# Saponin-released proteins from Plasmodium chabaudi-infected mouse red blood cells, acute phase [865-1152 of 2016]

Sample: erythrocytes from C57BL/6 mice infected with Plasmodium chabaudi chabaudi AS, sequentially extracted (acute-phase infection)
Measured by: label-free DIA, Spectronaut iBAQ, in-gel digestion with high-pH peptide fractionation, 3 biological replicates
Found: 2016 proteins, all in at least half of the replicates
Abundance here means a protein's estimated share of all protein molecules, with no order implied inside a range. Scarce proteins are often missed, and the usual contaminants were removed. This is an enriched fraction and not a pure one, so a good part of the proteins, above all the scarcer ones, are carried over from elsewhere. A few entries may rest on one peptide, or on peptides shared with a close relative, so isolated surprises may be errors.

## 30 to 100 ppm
gene_name,accession,protein,matched_species
Abhd11,Q8K4F5,sn-1-specific diacylglycerol lipase ABHD11,Mus musculus
Acot13,Q9CQR4,Acyl-coenzyme A thioesterase 13,Mus musculus
Acot7,Q91V12,Cytosolic acyl coenzyme A thioester hydrolase,Mus musculus
Aimp2,Q8R010,Aminoacyl tRNA synthase complex-interacting multifunctional protein 2,Mus musculus
Akr7a2,Q8CG76,Aflatoxin B1 aldehyde reductase member 2,Mus musculus
Aldh7a1,Q9DBF1,Alpha-aminoadipic semialdehyde dehydrogenase,Mus musculus
Anxa1,P10107,Annexin A1,Mus musculus
Ap2b1,Q9DBG3,AP-2 complex subunit beta,Mus musculus
Bcl2l1,Q64373,Bcl-2-like protein 1,Mus musculus
C4bpa,P08607,C4b-binding protein,Mus musculus
Cand1,Q6ZQ38,Cullin-associated NEDD8-dissociated protein 1,Mus musculus
Cap1,P40124,Adenylyl cyclase-associated protein 1,Mus musculus
Caprin1,Q60865,Caprin-1,Mus musculus
Cars2,Q8BYM8,"Probable cysteine--tRNA ligase, mitochondrial",Mus musculus
Cast,P51125,Calpastatin,Mus musculus
Chmp2a,Q9DB34,Charged multivesicular body protein 2a,Mus musculus
Chmp6,P0C0A3,Charged multivesicular body protein 6,Mus musculus
Ciao1,Q99KN2,Probable cytosolic iron-sulfur protein assembly protein CIAO1,Mus musculus
Clta,O08585,Clathrin light chain A,Mus musculus
Cnpy3,Q9DAU1,Protein canopy homolog 3,Mus musculus
Copb2,O55029,Coatomer subunit beta',Mus musculus
Csnk1a1,Q8BK63,Casein kinase I isoform alpha,Mus musculus
Dazap1,Q9JII5,DAZ-associated protein 1,Mus musculus
Ddx39b,Q9Z1N5,Spliceosome RNA helicase Ddx39b,Mus musculus
Ddx3x,Q62167,ATP-dependent RNA helicase DDX3X,Mus musculus
Denr,Q9CQJ6,Density-regulated protein,Mus musculus
Dpm1,O70152,Dolichol-phosphate mannosyltransferase subunit 1,Mus musculus
Dtd1,Q9DD18,D-aminoacyl-tRNA deacylase 1,Mus musculus
Ehd1,Q9WVK4,EH domain-containing protein 1,Mus musculus
Eif2a,Q8BJW6,Eukaryotic translation initiation factor 2A,Mus musculus
Eif3c,Q8R1B4,Eukaryotic translation initiation factor 3 subunit C,Mus musculus
Eif3f,Q9DCH4,Eukaryotic translation initiation factor 3 subunit F,Mus musculus
Eif3j1/Eif3j2,Q3UGC7,Eukaryotic translation initiation factor 3 subunit J-A,Mus musculus
Eif3m,Q99JX4,Eukaryotic translation initiation factor 3 subunit M,Mus musculus
Eif4e,P63073,Eukaryotic translation initiation factor 4E,Mus musculus
Eif4g1,Q6NZJ6,Eukaryotic translation initiation factor 4 gamma 1,Mus musculus
Eif6,O55135,Eukaryotic translation initiation factor 6,Mus musculus
F10,O88947,Coagulation factor X,Mus musculus
Fhod1,Q6P9Q4,FH1/FH2 domain-containing protein 1,Mus musculus
Fn3k,Q9ER35,Fructosamine-3-kinase,Mus musculus
Gapvd1,Q6PAR5,GTPase-activating protein and VPS9 domain-containing protein 1,Mus musculus
Glrx,Q9QUH0,Glutaredoxin-1,Mus musculus
Gmpr2,Q99L27,GMP reductase 2,Mus musculus
Gpi,P06745,Glucose-6-phosphate isomerase,Mus musculus
Gusb,P12265,Beta-glucuronidase,Mus musculus
Hnrnpa1,P49312,Heterogeneous nuclear ribonucleoprotein A1,Mus musculus
Hnrnpa2b1,O88569,Heterogeneous nuclear ribonucleoproteins A2/B1,Mus musculus
Hnrnph1,O35737,Heterogeneous nuclear ribonucleoprotein H,Mus musculus
Hsd17b8,P50171,(3R)-3-hydroxyacyl-CoA dehydrogenase,Mus musculus
Hspa13,Q8BM72,Heat shock 70 kDa protein 13,Mus musculus
Hspa1l,P16627,Heat shock 70 kDa protein 1-like,Mus musculus
Hspb1,P14602,Heat shock protein beta-1,Mus musculus
Ide,Q9JHR7,Insulin-degrading enzyme,Mus musculus
Isca2,Q9DCB8,"Iron-sulfur cluster assembly 2 homolog, mitochondrial",Mus musculus
Isg20,Q9JL16,Interferon-stimulated gene 20 kDa protein,Mus musculus
Ist1,Q9CX00,IST1 homolog,Mus musculus
Isyna1,Q9JHU9,Inositol-3-phosphate synthase 1,Mus musculus
Itgb2,P11835,Integrin beta-2,Mus musculus
Itpa,Q9D892,Inosine triphosphate pyrophosphatase,Mus musculus
Kras,P32883,GTPase KRas,Mus musculus
L2hgdh,Q91YP0,"L-2-hydroxyglutarate dehydrogenase, mitochondrial",Mus musculus
Lars2,Q8VDC0,"Probable leucine--tRNA ligase, mitochondrial",Mus musculus
Lims1,Q99JW4,LIM and senescent cell antigen-like-containing domain protein 1,Mus musculus
Macroh2a1,Q9QZQ8,Core histone macro-H2A.1,Mus musculus
Mapre1,Q61166,Microtubule-associated protein RP/EB family member 1,Mus musculus
Mcat,Q8R3F5,"Malonyl-CoA-acyl carrier protein transacylase, mitochondrial",Mus musculus
Metap2,O08663,Methionine aminopeptidase 2,Mus musculus
Mfn1,Q811U4,Mitofusin-1,Mus musculus
Mmaa,Q8C7H1,"Methylmalonic aciduria type A homolog, mitochondrial",Mus musculus
Mrpl11,Q9CQF0,Large ribosomal subunit protein uL11m,Mus musculus
Mrpl23,O35972,Large ribosomal subunit protein uL23m,Mus musculus
Mrpl39,Q9JKF7,Large ribosomal subunit protein mL39,Mus musculus
Mrpl40,Q9Z2Q5,Large ribosomal subunit protein mL40,Mus musculus
Mrpl45,Q9D0Q7,Large ribosomal subunit protein mL45,Mus musculus
Mtap,Q9CQ65,S-methyl-5'-thioadenosine phosphorylase,Mus musculus
Mydgf,Q9CPT4,Myeloid-derived growth factor,Mus musculus
Naga,Q9QWR8,Alpha-N-acetylgalactosaminidase,Mus musculus
Nap1l1,P28656,Nucleosome assembly protein 1-like 1,Mus musculus
Nars2,Q8BGV0,Asparaginyl-tRNA synthetase,Mus musculus
Nccrp1,G3X9C2,F-box only protein 50,Mus musculus
Nipsnap2,O55126,Protein NipSnap homolog 2,Mus musculus
Nqo1,Q64669,NAD(P)H dehydrogenase [quinone] 1,Mus musculus
Nt5c3a,Q9D020,Cytosolic 5'-nucleotidase 3A,Mus musculus
Nudt9,Q8BVU5,"ADP-ribose pyrophosphatase, mitochondrial",Mus musculus
Nutf2,P61971,Nuclear transport factor 2,Mus musculus
Oas3,Q8VI93,2'-5'-oligoadenylate synthase 3,Mus musculus
Ola1,Q9CZ30,Obg-like ATPase 1,Mus musculus
Ostf1,Q62422,Osteoclast-stimulating factor 1,Mus musculus
Oxsm,Q9D404,"3-oxoacyl-[acyl-carrier-protein] synthase, mitochondrial",Mus musculus
PC000665.03.0,Q4XST6,ATPase ASNA1 homolog,Plasmodium chabaudi
Pcca,Q91ZA3,"Propionyl-CoA carboxylase alpha chain, mitochondrial",Mus musculus
PCHAS_0100500,PCHAS_0100500,fam-a protein,Plasmodium chabaudi
PCHAS_0102600,PCHAS_0102600,"RNA-binding protein, putative",Plasmodium chabaudi
PCHAS_0104500,PCHAS_0104500,"RNA-binding protein, putative",Plasmodium chabaudi
PCHAS_0106200,PCHAS_0106200,"translation initiation factor IF-2, putative",Plasmodium chabaudi
PCHAS_0200021,PCHAS_0200021,PIR protein,Plasmodium chabaudi
PCHAS_0200200,PCHAS_0200200,"TatD-like deoxyribonuclease, putative",Plasmodium chabaudi
PCHAS_0211300,PCHAS_0211300,"conserved Plasmodium protein, unknown function",Plasmodium chabaudi
PCHAS_0213400,PCHAS_0213400,fam-a protein,Plasmodium chabaudi
PCHAS_0304500,PCHAS_0304500,"aspartate aminotransferase, putative",Plasmodium chabaudi
PCHAS_0304900,PCHAS_0304900,"2-methoxy-6-polyprenyl-1,4-benzoquinol methylase, mitochondrial, putative",Plasmodium chabaudi
PCHAS_0307000,PCHAS_0307000,"serine repeat antigen 4, putative",Plasmodium chabaudi
PCHAS_0311200,PCHAS_0311200,"ribosomal protein L12, mitochondrial, putative",Plasmodium chabaudi
PCHAS_0318100,PCHAS_0318100,"replication factor C subunit 1, putative",Plasmodium chabaudi
PCHAS_0318300,PCHAS_0318300,"Plasmodium exported protein, unknown function",Plasmodium chabaudi
PCHAS_0400900,PCHAS_0400900,erythrocyte membrane antigen 1,Plasmodium chabaudi
PCHAS_0418300,PCHAS_0418300,"GTPase-activating protein, putative",Plasmodium chabaudi
PCHAS_0507500,PCHAS_0507500,"orotidine 5'-phosphate decarboxylase, putative",Plasmodium chabaudi
PCHAS_0508200,PCHAS_0508200,"chromodomain-helicase-DNA-binding protein 1, putative",Plasmodium chabaudi
PCHAS_0512600,PCHAS_0512600,"ribosome biogenesis protein RPF2, putative",Plasmodium chabaudi
PCHAS_0520100,PCHAS_0520100,"conserved Plasmodium protein, unknown function",Plasmodium chabaudi
PCHAS_0607100,PCHAS_0607100,"eukaryotic translation initiation factor 5, putative",Plasmodium chabaudi
PCHAS_0612500,PCHAS_0612500,"eukaryotic translation initiation factor eIF2A, putative",Plasmodium chabaudi
PCHAS_0613300,PCHAS_0613300,"ribonucleoside-diphosphate reductase large subunit, putative",Plasmodium chabaudi
PCHAS_0614900,PCHAS_0614900,"DNA polymerase alpha catalytic subunit A, putative",Plasmodium chabaudi
PCHAS_0625200,PCHAS_0625200,fam-a protein,Plasmodium chabaudi
PCHAS_0713500,PCHAS_0713500,"signal recognition particle subunit SRP72, putative",Plasmodium chabaudi
PCHAS_0722400,PCHAS_0722400,"histidine triad nucleotide-binding protein 1, putative",Plasmodium chabaudi
PCHAS_0725000,PCHAS_0725000,"ubiquitin carboxyl-terminal hydrolase 13, putative",Plasmodium chabaudi
PCHAS_0726500,PCHAS_0726500,"coatomer subunit zeta, putative",Plasmodium chabaudi
PCHAS_0801500,PCHAS_0801500,"erythrocyte membrane-associated antigen, putative",Plasmodium chabaudi
PCHAS_0802400,PCHAS_0802400,"phosphoinositide-binding protein, putative",Plasmodium chabaudi
PCHAS_0804400,PCHAS_0804400,"conserved Plasmodium protein, unknown function",Plasmodium chabaudi
PCHAS_0817800,PCHAS_0817800,"ubiquitin fusion degradation protein 1, putative",Plasmodium chabaudi
PCHAS_0821900,PCHAS_0821900,"CRAL/TRIO domain-containing protein, putative",Plasmodium chabaudi
PCHAS_0823300,PCHAS_0823300,"ubiquitin-like protein, putative",Plasmodium chabaudi
PCHAS_0902700,PCHAS_0902700,"conserved Plasmodium protein, unknown function",Plasmodium chabaudi
PCHAS_0907200,PCHAS_0907200,"vacuolar protein sorting-associated protein 35, putative",Plasmodium chabaudi
PCHAS_0913400,PCHAS_0913400,"ubiquitin carboxyl-terminal hydrolase UCH54, putative",Plasmodium chabaudi
PCHAS_0916500,PCHAS_0916500,"tRNA nucleotidyltransferase, putative",Plasmodium chabaudi
PCHAS_0917100,PCHAS_0917100,"conserved protein, unknown function",Plasmodium chabaudi
PCHAS_0920700,PCHAS_0920700,"ethanolamine kinase, putative",Plasmodium chabaudi
PCHAS_0924300,PCHAS_0924300,"prefoldin subunit 5, putative",Plasmodium chabaudi
PCHAS_0925400,PCHAS_0925400,fam-d protein,Plasmodium chabaudi
PCHAS_0930400,PCHAS_0930400,"aquaglyceroporin, putative",Plasmodium chabaudi
PCHAS_0933900,PCHAS_0933900,"ubiquitin conjugation factor E4 B, putative",Plasmodium chabaudi
PCHAS_1003500,PCHAS_1003500,"6-cysteine protein P41, putative",Plasmodium chabaudi
PCHAS_1012200,PCHAS_1012200,"DNA topoisomerase 2, putative",Plasmodium chabaudi
PCHAS_1020500,PCHAS_1020500,"conserved Plasmodium protein, unknown function",Plasmodium chabaudi
PCHAS_1022900,PCHAS_1022900,"conserved Plasmodium protein, unknown function",Plasmodium chabaudi
PCHAS_1033300,PCHAS_1033300,"ER membrane protein complex subunit 2, putative",Plasmodium chabaudi
PCHAS_1033900,PCHAS_1033900,"conserved protein, unknown function",Plasmodium chabaudi
PCHAS_1101000,PCHAS_1101000,"skeleton-binding protein 1, putative",Plasmodium chabaudi
PCHAS_1106900,PCHAS_1106900,"protein CAF40, putative",Plasmodium chabaudi
PCHAS_1107000,PCHAS_1107000,"nuclear protein localization protein 4, putative",Plasmodium chabaudi
PCHAS_1111400,PCHAS_1111400,"glutathione synthetase, putative",Plasmodium chabaudi
PCHAS_1120300,PCHAS_1120300,"signal recognition particle subunit SRP68, putative",Plasmodium chabaudi
PCHAS_1127700,PCHAS_1127700,"polyadenylate-binding protein 3, putative",Plasmodium chabaudi
PCHAS_1146700,PCHAS_1146700,fam-a protein,Plasmodium chabaudi
PCHAS_1201300,PCHAS_1201300,"Plasmodium exported protein, unknown function",Plasmodium chabaudi
PCHAS_1210800,PCHAS_1210800,"DNA repair protein RAD23, putative",Plasmodium chabaudi
PCHAS_1211300,PCHAS_1211300,"rhoptry associated adhesin, putative",Plasmodium chabaudi
PCHAS_1212300,PCHAS_1212300,"conserved Plasmodium protein, unknown function",Plasmodium chabaudi
PCHAS_1212400,PCHAS_1212400,"conserved Plasmodium protein, unknown function",Plasmodium chabaudi
PCHAS_1214400,PCHAS_1214400,"methionine aminopeptidase 1b, putative",Plasmodium chabaudi
PCHAS_1215400,PCHAS_1215400,"conserved Plasmodium protein, unknown function",Plasmodium chabaudi
PCHAS_1217700,PCHAS_1217700,"peptidase, putative",Plasmodium chabaudi
PCHAS_1222800,PCHAS_1222800,"regulator of chromosome condensation, putative",Plasmodium chabaudi
PCHAS_1233900,PCHAS_1233900,"ATP-dependent RNA helicase DDX23, putative",Plasmodium chabaudi
PCHAS_1235800,PCHAS_1235800,"single-stranded DNA-binding protein, putative",Plasmodium chabaudi
PCHAS_1244000,PCHAS_1244000,"conserved Plasmodium protein, unknown function",Plasmodium chabaudi
PCHAS_1305700,PCHAS_1305700,"conserved protein, unknown function",Plasmodium chabaudi
PCHAS_1308500,PCHAS_1308500,"FACT complex subunit SSRP1, putative",Plasmodium chabaudi
PCHAS_1313400,PCHAS_1313400,"M17 leucyl aminopeptidase, putative",Plasmodium chabaudi
PCHAS_1327000,PCHAS_1327000,"FYVE and coiled-coil domain-containing protein, putative",Plasmodium chabaudi
PCHAS_1330400,PCHAS_1330400,fam-a protein,Plasmodium chabaudi
PCHAS_1337400,PCHAS_1337400,"acetyl-CoA carboxylase, putative",Plasmodium chabaudi
PCHAS_1339200,PCHAS_1339200,"diacylglycerol kinase, putative",Plasmodium chabaudi
PCHAS_1340600,PCHAS_1340600,"HSP20-like chaperone, putative",Plasmodium chabaudi
PCHAS_1352000,PCHAS_1352000,"DNA-(apurinic or apyrimidinic site) lyase 1, putative",Plasmodium chabaudi
PCHAS_1362600,PCHAS_1362600,"thioredoxin 2, putative",Plasmodium chabaudi
PCHAS_1369100,PCHAS_1369100,"conserved Plasmodium protein, unknown function",Plasmodium chabaudi
PCHAS_1403900,PCHAS_1403900,"sodium/hydrogen exchanger, putative",Plasmodium chabaudi
PCHAS_1411800,PCHAS_1411800,"AP-1 complex subunit mu-1, putative",Plasmodium chabaudi
PCHAS_1420100,PCHAS_1420100,"golgi protein 1, putative",Plasmodium chabaudi
PCHAS_1420900,PCHAS_1420900,"dihydrolipoyllysine-residue succinyltransferase component of 2-oxoglutarate dehydrogenase complex, putative",Plasmodium chabaudi
PCHAS_1422600,PCHAS_1422600,"conserved Plasmodium protein, unknown function",Plasmodium chabaudi
PCHAS_1425700,PCHAS_1425700,"translation initiation factor SUI1, putative",Plasmodium chabaudi
PCHAS_1427700,PCHAS_1427700,"conserved protein, unknown function",Plasmodium chabaudi
PCHAS_1435500,PCHAS_1435500,"PPPDE peptidase domain-containing protein, putative",Plasmodium chabaudi
PCHAS_1439200,PCHAS_1439200,"conserved Plasmodium protein, unknown function",Plasmodium chabaudi
PCHAS_1443700,PCHAS_1443700,"parasitophorous vacuolar protein 2, putative",Plasmodium chabaudi
PCHAS_1450000,PCHAS_1450000,"elongation factor G, putative",Plasmodium chabaudi
Pde12,Q3TIU4,"2',5'-phosphodiesterase 12",Mus musculus
Pdhx,Q8BKZ9,"Pyruvate dehydrogenase protein X component, mitochondrial",Mus musculus
Pecr,Q99MZ7,Peroxisomal trans-2-enoyl-CoA reductase,Mus musculus
Phyhip,Q8K0S0,Phytanoyl-CoA hydroxylase-interacting protein,Mus musculus
Plpbp,Q9Z2Y8,Pyridoxal phosphate homeostasis protein,Mus musculus
Q8VE95,Q8VE95,UPF0598 protein C8orf82 homolog,Mus musculus
Qars1,Q8BML9,Glutamine--tRNA ligase,Mus musculus
Qdpr,Q8BVI4,Dihydropteridine reductase,Mus musculus
Rars2,Q3U186,"Probable arginine--tRNA ligase, mitochondrial",Mus musculus
Retreg2,Q6NS82,Reticulophagy regulator 2,Mus musculus
Retreg3,Q9CQV4,Reticulophagy regulator 3,Mus musculus
Rpl13a,P19253,Large ribosomal subunit protein uL13,Mus musculus
Rps5,P97461,Small ribosomal subunit protein uS7,Mus musculus
Rtn4ip1,Q924D0,"NAD(P)H oxidoreductase RTN4IP1, mitochondrial",Mus musculus
Sec11c,Q9D8V7,Signal peptidase complex catalytic subunit SEC11C,Mus musculus
Septin2,P42208,Septin-2,Mus musculus
Serpinb6,Q60854,Serpin B6,Mus musculus
Snx1,Q9WV80,Sorting nexin-1,Mus musculus
Snx2,Q9CWK8,Sorting nexin-2,Mus musculus
Sptbn1,Q62261,"Spectrin beta chain, non-erythrocytic 1",Mus musculus
Stat5a,P42230,Signal transducer and activator of transcription 5A,Mus musculus
Tbrg4,Q91YM4,FAST kinase domain-containing protein 4,Mus musculus
Tcea1,P10711,Transcription elongation factor A protein 1,Mus musculus
Ube2n,P61089,Ubiquitin-conjugating enzyme E2 N,Mus musculus
Ube2r2,Q6ZWZ2,Ubiquitin-conjugating enzyme E2 R2,Mus musculus
Wbp2,P97765,WW domain-binding protein 2,Mus musculus
Wnk1,P83741,Serine/threonine-protein kinase WNK1,Mus musculus
Xpo5,Q924C1,Exportin-5,Mus musculus
Yars2,Q8BYL4,"Tyrosine--tRNA ligase, mitochondrial",Mus musculus
Ybx3,Q9JKB3,Y-box-binding protein 3,Mus musculus
Zyx,Q62523,Zyxin,Mus musculus

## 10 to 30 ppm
gene,accession,protein,organism
Abcf1,Q6P542,ATP-binding cassette sub-family F member 1,Mus musculus
Ago2,Q8CJG0,Protein argonaute-2,Mus musculus
Ap2s1,P62743,AP-2 complex subunit sigma,Mus musculus
Apoe,P08226,Apolipoprotein E,Mus musculus
Cd84,Q18PI6,SLAM family member 5,Mus musculus
Cmas,Q99KK2,N-acylneuraminate cytidylyltransferase,Mus musculus
Coro1b,Q9WUM3,Coronin-1B,Mus musculus
Ddb1,Q3U1J4,DNA damage-binding protein 1,Mus musculus
Ddx1,Q91VR5,ATP-dependent RNA helicase DDX1,Mus musculus
Dmac2l,Q9CRA7,"ATP synthase subunit s, mitochondrial",Mus musculus
Dnpep,Q9Z2W0,Aspartyl aminopeptidase,Mus musculus
Edc4,Q3UJB9,Enhancer of mRNA-decapping protein 4,Mus musculus
Eif2b1,Q99LC8,Translation initiation factor eIF2B subunit alpha,Mus musculus
Eif3d,O70194,Eukaryotic translation initiation factor 3 subunit D,Mus musculus
Eif3e,P60229,Eukaryotic translation initiation factor 3 subunit E,Mus musculus
Glrx3,Q9CQM9,Glutaredoxin-3,Mus musculus
Got1,P05201,"Aspartate aminotransferase, cytoplasmic",Mus musculus
Kif2a,P28740,Kinesin-like protein KIF2A,Mus musculus
Ldhb,P16125,L-lactate dehydrogenase B chain,Mus musculus
Lrrc47,Q505F5,Leucine-rich repeat-containing protein 47,Mus musculus
Ltf,P08071,Lactotransferrin,Mus musculus
Mars2,Q499X9,"Methionine--tRNA ligase, mitochondrial",Mus musculus
Msn,P26041,Moesin,Mus musculus
P01631,P01631,Ig kappa chain V-II region 26-10,Mus musculus
PCHAS_0104000,PCHAS_0104000,"GYF domain-containing protein, putative",Plasmodium chabaudi
PCHAS_0506200,PCHAS_0506200,"PHAX domain-containing protein, putative",Plasmodium chabaudi
PCHAS_0509600,PCHAS_0509600,"conserved protein, unknown function",Plasmodium chabaudi
PCHAS_0517100,PCHAS_0517100,early transcribed membrane protein,Plasmodium chabaudi
PCHAS_0519500,PCHAS_0519500,"conserved Plasmodium protein, unknown function",Plasmodium chabaudi
PCHAS_0521100,PCHAS_0521100,"antigen UB05, putative",Plasmodium chabaudi
PCHAS_0702200,PCHAS_0702200,fam-a protein,Plasmodium chabaudi
PCHAS_0723900,PCHAS_0723900,"ribosome assembly protein RRB1, putative",Plasmodium chabaudi
PCHAS_0807700,PCHAS_0807700,"26S proteasome non-ATPase regulatory subunit 9, putative",Plasmodium chabaudi
PCHAS_0816000,PCHAS_0816000,"major facilitator superfamily-related transporter, putative",Plasmodium chabaudi
PCHAS_0833900,PCHAS_0833900,"importin alpha re-exporter, putative",Plasmodium chabaudi
PCHAS_0906200,PCHAS_0906200,"tetratricopeptide repeat protein, putative",Plasmodium chabaudi
PCHAS_0910400,PCHAS_0910400,"glyoxalase I, putative",Plasmodium chabaudi
PCHAS_1018700,PCHAS_1018700,"phosphoenolpyruvate carboxylase, putative",Plasmodium chabaudi
PCHAS_1023800,PCHAS_1023800,"myosin-specific chaperone UNC, putative",Plasmodium chabaudi
PCHAS_1104800,PCHAS_1104800,"DNA mismatch repair protein MSH6, putative",Plasmodium chabaudi
PCHAS_1105200,PCHAS_1105200,"mediator of RNA polymerase II transcription subunit 11, putative",Plasmodium chabaudi
PCHAS_1107100,PCHAS_1107100,"conserved protein, unknown function",Plasmodium chabaudi
PCHAS_1126000,PCHAS_1126000,"acetyl-CoA synthetase, putative",Plasmodium chabaudi
PCHAS_1231400,PCHAS_1231400,"pyridoxal kinase, putative",Plasmodium chabaudi
PCHAS_1232800,PCHAS_1232800,"FACT complex subunit SPT16, putative",Plasmodium chabaudi
PCHAS_1302300,PCHAS_1302300,fam-a protein,Plasmodium chabaudi
PCHAS_1315000,PCHAS_1315000,"multidrug resistance protein 2, putative",Plasmodium chabaudi
PCHAS_1319000,PCHAS_1319000,"rhoptry neck protein 2, putative",Plasmodium chabaudi
PCHAS_1332600,PCHAS_1332600,"serine/threonine protein phosphatase UIS2, putative",Plasmodium chabaudi
PCHAS_1336000,PCHAS_1336000,"MORC family protein, putative",Plasmodium chabaudi
PCHAS_1352700,PCHAS_1352700,"AMMECR1 domain-containing protein, putative",Plasmodium chabaudi
PCHAS_1355400,PCHAS_1355400,"mitochondrial intermediate peptidase, putative",Plasmodium chabaudi
PCHAS_1364300,PCHAS_1364300,"6-cysteine protein P47, putative",Plasmodium chabaudi
PCHAS_1368500,PCHAS_1368500,"conserved protein, unknown function",Plasmodium chabaudi
PCHAS_1401900,PCHAS_1401900,fam-a protein,Plasmodium chabaudi
PCHAS_1422900,PCHAS_1422900,"transcription elongation factor s-II, putative",Plasmodium chabaudi
Pdk1,Q8BFP9,"[Pyruvate dehydrogenase (acetyl-transferring)] kinase isozyme 1, mitochondrial",Mus musculus
Ptbp3,Q8BHD7,Polypyrimidine tract-binding protein 3,Mus musculus
Pygb,Q8CI94,"Glycogen phosphorylase, brain form",Mus musculus
Rdh11,Q9QYF1,Retinol dehydrogenase 11,Mus musculus
Rnf114,Q9ET26,E3 ubiquitin-protein ligase RNF114,Mus musculus
Rps28,P62858,Small ribosomal subunit protein eS28,Mus musculus
Ruvbl2,Q9WTM5,RuvB-like 2,Mus musculus
Serpine2,Q07235,Glia-derived nexin,Mus musculus
Smc4,Q8CG47,Structural maintenance of chromosomes protein 4,Mus musculus
Taldo1,Q93092,Transaldolase,Mus musculus
Tbc1d15,Q9CXF4,TBC1 domain family member 15,Mus musculus
Trim10,Q9WUH5,Tripartite motif-containing protein 10,Mus musculus
Tsn,Q62348,Translin,Mus musculus
Tubg1,P83887,Tubulin gamma-1 chain,Mus musculus
Ube2h,P62257,Ubiquitin-conjugating enzyme E2 H,Mus musculus
Ufd1,P70362,Ubiquitin recognition factor in ER-associated degradation protein 1,Mus musculus
Xpo7,Q9EPK7,Exportin-7,Mus musculus
Yipf4,Q8C407,Protein YIPF4,Mus musculus